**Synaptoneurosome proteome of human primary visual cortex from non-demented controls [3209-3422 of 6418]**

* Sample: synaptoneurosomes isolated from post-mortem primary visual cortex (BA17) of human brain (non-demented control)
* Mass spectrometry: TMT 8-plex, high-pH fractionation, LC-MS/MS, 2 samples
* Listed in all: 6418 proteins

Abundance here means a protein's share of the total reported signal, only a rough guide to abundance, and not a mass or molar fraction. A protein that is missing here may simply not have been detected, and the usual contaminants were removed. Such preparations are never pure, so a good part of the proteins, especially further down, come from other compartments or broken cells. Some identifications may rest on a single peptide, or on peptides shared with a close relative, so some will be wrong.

PDCD6: 53 ppm, annotated in: endoplasmic reticulum and cytoplasmic vesicle; SYNM: 53 ppm, annotated in: cytoplasm and cytoskeleton; JAK2: 53 ppm, annotated in: endomembrane system and cytoplasm; RFK: 53 ppm, annotated in: cytoplasm; GABRB3: 53 ppm, annotated in: postsynaptic cell membrane and cell membrane; EPHA7: 53 ppm, annotated in: cell membrane; HTRA2: 53 ppm, annotated in: mitochondrion and endoplasmic reticulum; ZW10: 53 ppm, annotated in: cytoplasm and endoplasmic reticulum; COPS7B: 53 ppm, annotated in: cytoplasm and nucleus; RIN1: 53 ppm, annotated in: cytoplasm and membrane; GFOD1: 53 ppm, annotated in: secreted; AKAP7: 53 ppm, annotated in: lateral cell membrane and apical cell membrane; TRIM46: 53 ppm, annotated in: cell projection and axon; TIGAR: 53 ppm, annotated in: cytoplasm and nucleus; WDR19: 53 ppm, annotated in: cell projection and cilium; IFIT3: 53 ppm, annotated in: cytoplasm and mitochondrion; RPL36AL/RPL36A: 53 ppm, annotated in: cytoplasm; CELSR2/CELSR1: 53 ppm, annotated in: cell membrane; ULK1: 53 ppm, annotated in: cytoplasm and cytosol; IBA57: 53 ppm, annotated in: mitochondrion; DGUOK: 53 ppm, annotated in: mitochondrion; DNAJC16: 53 ppm; PPP1CC: 53 ppm, annotated in: cytoplasm and nucleus; TRAPPC14: 52 ppm, annotated in: cytoplasm and cytoskeleton; RBBP9: 52 ppm.
HID1: 52 ppm, annotated in: cytoplasm and Golgi; V9GYD9 (cDNA, FLJ94762, highly similar to Homo sapiens CUG triplet repeat, RNA binding protein 2 (CUGBP2),mRNA): 52 ppm; EIF2B5: 52 ppm, annotated in: cytoplasm and cytosol; FBXO3: 52 ppm, annotated in: nucleus; CMPK2: 52 ppm, annotated in: mitochondrion; SNAPIN: 52 ppm, annotated in: membrane and cytoplasm; GFPT1: 52 ppm; AASDHPPT: 52 ppm, annotated in: cytoplasm and cytosol; GIGYF2: 52 ppm; KATNAL2: 52 ppm, annotated in: cytoplasm and cytoskeleton; AIF1L: 52 ppm, annotated in: cytoplasm and cytoskeleton; SLC2A1: 52 ppm, annotated in: cell membrane and melanosome; LRBA: 52 ppm, annotated in: cell membrane and endoplasmic reticulum; TRAF3: 52 ppm; USP12: 52 ppm, annotated in: nucleus and cytoplasm; GLP2R: 52 ppm; ATG4B: 52 ppm, annotated in: cytoplasm and cytosol; MCUR1: 52 ppm, annotated in: mitochondrion; CGN: 52 ppm, annotated in: cell junction and tight junction; SH3RF1: 52 ppm, annotated in: cytoplasm and perinuclear region; PSMB4: 52 ppm, annotated in: cytoplasm and nucleus; PIK3CA: 52 ppm; EMC3: 52 ppm, annotated in: endoplasmic reticulum; ABLIM3: 52 ppm, annotated in: cytoplasm; IGLON5: 52 ppm, annotated in: secreted.
LRRC8C/LRRC8E: 52 ppm, annotated in: cell membrane and endoplasmic reticulum; STIM2: 52 ppm, annotated in: endoplasmic reticulum; PNCK: 52 ppm, annotated in: cytoplasm and nucleus; CNNM3: 52 ppm, annotated in: cell membrane; EIF3M: 52 ppm, annotated in: cytoplasm; FGF12: 52 ppm, annotated in: nucleus; CFB: 52 ppm, annotated in: secreted and cell surface; MARS2: 51 ppm, annotated in: mitochondrion; MTMR7: 51 ppm, annotated in: cytoplasm and endomembrane system; PAK3: 51 ppm, annotated in: cytoplasm; HEATR5B: 51 ppm, annotated in: cytoplasm and perinuclear region; EXD2: 51 ppm, annotated in: mitochondrion and nucleus; LYSMD1: 51 ppm; PRXL2B: 51 ppm, annotated in: cytoplasm and cytosol; ACAP3: 51 ppm; MRPL40: 51 ppm, annotated in: mitochondrion; CTSA: 51 ppm, annotated in: lysosome; CASKIN2: 51 ppm, annotated in: cytoplasm; STRN3: 51 ppm, annotated in: cytoplasm and membrane; ABRAXAS2: 51 ppm, annotated in: cytoplasm and nucleus; ABCB10: 51 ppm, annotated in: mitochondrion; TMEM132B: 51 ppm, annotated in: membrane; HOOK1: 51 ppm, annotated in: cytoplasm and cytoskeleton; YOD1: 51 ppm, annotated in: cytoplasm; FOXRED1: 51 ppm, annotated in: mitochondrion.
NGLY1: 51 ppm, annotated in: cytoplasm; EEF1E1: 51 ppm, annotated in: cytoplasm and cytosol; GALE: 51 ppm; COX8A: 51 ppm, annotated in: mitochondrion; EFNB2: 51 ppm, annotated in: cell membrane and cell junction; ATP11A: 51 ppm, annotated in: cell membrane and early endosome; FAM107B: 51 ppm; TCF25: 50 ppm, annotated in: nucleus and cytoplasm; CRTC1: 50 ppm, annotated in: cytoplasm and nucleus; JPH1: 50 ppm, annotated in: cell membrane and endoplasmic reticulum; OCIAD2: 50 ppm, annotated in: endosome and mitochondrion; ISCA2: 50 ppm, annotated in: mitochondrion; TOMM5: 50 ppm, annotated in: mitochondrion; STX18: 50 ppm, annotated in: endoplasmic reticulum and Golgi; AMN1: 50 ppm; NAA10: 50 ppm, annotated in: cytoplasm and nucleus; ZNF365: 50 ppm, annotated in: cytoplasm and cytoskeleton; DNAJC8: 50 ppm, annotated in: nucleus; CLCN4: 50 ppm, annotated in: early endosome membrane and late endosome membrane; HSPA6: 50 ppm; GABARAP: 50 ppm, annotated in: cytoplasmic vesicle and autophagosome membrane; DDR1: 50 ppm, annotated in: cell membrane and secreted; LYSMD2: 50 ppm; SURF6: 50 ppm, annotated in: nucleus and nucleoplasm; VKORC1L1: 50 ppm, annotated in: endoplasmic reticulum.
RPS6KC1: 50 ppm, annotated in: cytoplasm and membrane; SAA1: 50 ppm, annotated in: secreted; PRKAA2: 50 ppm, annotated in: cytoplasm and nucleus; BORCS7: 50 ppm, annotated in: lysosome; MRRF: 50 ppm, annotated in: mitochondrion; PTPRE: 50 ppm, annotated in: cell membrane and cytoplasm; PAIP1: 50 ppm, annotated in: cytoplasm; FBXL18: 50 ppm; DYNLRB1/DYNLRB2: 50 ppm, annotated in: cytoplasm and cytoskeleton; MRPL9: 50 ppm, annotated in: mitochondrion; DGKH: 50 ppm, annotated in: cytoplasm and cell membrane; RPN2: 50 ppm, annotated in: endoplasmic reticulum; CLPP: 49 ppm, annotated in: mitochondrion; SYT11: 49 ppm, annotated in: cytoplasmic vesicle membrane and perikaryon; PTPRJ: 49 ppm, annotated in: cell membrane and cell projection; TMTC3: 49 ppm, annotated in: membrane and endoplasmic reticulum; MRPL39: 49 ppm, annotated in: mitochondrion; BRK1: 49 ppm, annotated in: cytoplasm and cytoskeleton; DPP9: 49 ppm, annotated in: cytoplasm and cytosol; PSME1: 49 ppm; LRRTM1: 49 ppm, annotated in: cell membrane and postsynaptic cell membrane; SNTB2: 49 ppm, annotated in: membrane and cytoplasmic vesicle; TTBK1: 49 ppm, annotated in: cytoplasm; CLCN7: 49 ppm, annotated in: lysosome; TRAF2: 49 ppm, annotated in: cytoplasm.
CTTNBP2: 49 ppm, annotated in: cytoplasm and cell cortex; SF3B2: 49 ppm, annotated in: nucleus; PIR: 49 ppm, annotated in: nucleus and cytoplasm; ADGRB3: 49 ppm, annotated in: cell membrane; TXNDC9: 49 ppm, annotated in: cytoplasm and nucleus; F8A1: 49 ppm, annotated in: cytoplasm and nucleus; LNPEP: 49 ppm, annotated in: cell membrane and secreted; FN3KRP: 49 ppm; EFHD1: 49 ppm, annotated in: mitochondrion; SNAP23: 49 ppm, annotated in: cell membrane and synapse; COPS8: 49 ppm, annotated in: cytoplasm and nucleus; CRPPA: 49 ppm, annotated in: cytoplasm and cytosol; SLC9A7: 49 ppm, annotated in: Golgi and recycling endosome membrane; SERAC1: 49 ppm, annotated in: mitochondrion and endoplasmic reticulum; NAPRT: 49 ppm, annotated in: cytoplasm and cytosol; WIPI2: 49 ppm, annotated in: preautophagosomal structure membrane; EPHX2: 49 ppm, annotated in: cytoplasm and peroxisome; MAPK8IP1: 49 ppm, annotated in: cytoplasm and perinuclear region; CDH8: 49 ppm, annotated in: cell membrane; C18orf32: 49 ppm, annotated in: endoplasmic reticulum and lipid droplet; ABHD12: 49 ppm, annotated in: endoplasmic reticulum; PRKCD: 49 ppm, annotated in: cytoplasm and perinuclear region; RGS17: 49 ppm, annotated in: membrane and synapse; MAEA: 49 ppm, annotated in: cytoplasm and nucleus; PRKN: 49 ppm, annotated in: cytoplasm and cytosol.
RHOT2: 49 ppm, annotated in: mitochondrion; M6PR: 49 ppm, annotated in: lysosome; ARC: 49 ppm, annotated in: extracellular vesicle membrane and postsynaptic cell membrane; TMEM11: 49 ppm, annotated in: mitochondrion; UBE2Q1/UBE2Q2: 48 ppm, annotated in: nucleus and cell projection; SLC20A2: 48 ppm, annotated in: cell membrane and apical cell membrane; MRS2: 48 ppm, annotated in: mitochondrion; LYPLA2: 48 ppm, annotated in: cytoplasm; PYGL: 48 ppm, annotated in: cytoplasm and cytosol; UBE2F: 48 ppm; COPG2: 48 ppm, annotated in: cytoplasm and cytosol; NEK9: 48 ppm, annotated in: cytoplasm and nucleus; ELMOD2: 48 ppm; CMIP: 48 ppm, annotated in: nucleus and cytoplasm; ENTPD3: 48 ppm, annotated in: cell membrane; RAB31: 48 ppm, annotated in: Golgi and early endosome; ZYG11B: 48 ppm, annotated in: cytoplasm; WIPF3: 48 ppm, annotated in: cytoplasm; KCNT1: 48 ppm, annotated in: cell membrane; ARHGDIB: 48 ppm, annotated in: cytoplasm and cytosol; FNTA: 48 ppm; POTEE/POTEF: 48 ppm; ANO6: 48 ppm, annotated in: cell membrane; UBA5: 48 ppm, annotated in: cytoplasm and nucleus; PREB: 48 ppm, annotated in: endoplasmic reticulum and nucleus.
RPA2: 48 ppm, annotated in: nucleus and pml body; MOB1B/MOB1A: 48 ppm, annotated in: cytoplasm and nucleus; ITPK1: 48 ppm; ELMOD1: 48 ppm; PSMF1: 48 ppm, annotated in: cytoplasm and endoplasmic reticulum; NCSTN: 48 ppm, annotated in: membrane and cytoplasmic vesicle membrane; TXNDC17: 48 ppm, annotated in: cytoplasm; PRKAG2: 48 ppm; SCD5: 48 ppm, annotated in: endoplasmic reticulum; CCDC124: 48 ppm, annotated in: cytoplasm and cytoskeleton; FERRY3: 48 ppm, annotated in: cytoplasm and early endosome; COQ9: 47 ppm, annotated in: mitochondrion; SULT1A1/SULT1A2: 47 ppm, annotated in: cytoplasm; ELP3: 47 ppm, annotated in: cytoplasm and nucleus; PRAF2: 47 ppm, annotated in: endosome membrane; ARPP19: 47 ppm, annotated in: cytoplasm; CHUK: 47 ppm, annotated in: cytoplasm and nucleus; MTFR1L: 47 ppm, annotated in: mitochondrion; MX1: 47 ppm, annotated in: cytoplasm and endoplasmic reticulum; ARSA: 47 ppm, annotated in: endoplasmic reticulum and lysosome; MECR: 47 ppm, annotated in: mitochondrion and cytoplasm; CARS2: 47 ppm, annotated in: mitochondrion; MOCS3: 47 ppm, annotated in: cytoplasm and cytosol; PIGT: 47 ppm, annotated in: endoplasmic reticulum; ITPKB: 47 ppm, annotated in: cytoplasm and cytoskeleton.
STARD10: 47 ppm, annotated in: cell projection and cilium; SEZ6L: 47 ppm, annotated in: endoplasmic reticulum; EMC2: 47 ppm, annotated in: endoplasmic reticulum; EWSR1: 47 ppm, annotated in: nucleus and cytoplasm; CLMN: 47 ppm, annotated in: membrane; KLK6: 47 ppm, annotated in: secreted and nucleus; ATOX1: 47 ppm; SRP9: 47 ppm, annotated in: cytoplasm; TWF1: 47 ppm, annotated in: cytoplasm and cytoskeleton; SETD3: 47 ppm, annotated in: cytoplasm and nucleus; PMM2: 47 ppm, annotated in: cytoplasm; STK25: 47 ppm, annotated in: cytoplasm and Golgi; LPCAT4: 47 ppm, annotated in: endoplasmic reticulum; GABRA4: 47 ppm, annotated in: cell membrane and postsynaptic cell membrane.